Title: Transcription factor BTF3 (A0A0G2K4W2), Rattus norvegicus

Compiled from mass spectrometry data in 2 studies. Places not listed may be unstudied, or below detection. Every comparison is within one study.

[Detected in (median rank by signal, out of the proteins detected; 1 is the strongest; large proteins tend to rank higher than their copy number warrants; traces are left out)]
heart primordium: rank 3700 of 7200 (1 study)
primitive heart tube: rank 4200 of 7100 (1 study)

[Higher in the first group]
3 days of differentiation vs undifferentiated myoblasts, in membrane-enriched fraction of rat L6 myoblast cell line differentiated into myotubes: 1.3x (n=3)
7-day myotubes vs undifferentiated myoblasts, in membrane-enriched fraction of rat L6 myoblast cell line differentiated into myotubes: 2.3x (n=3)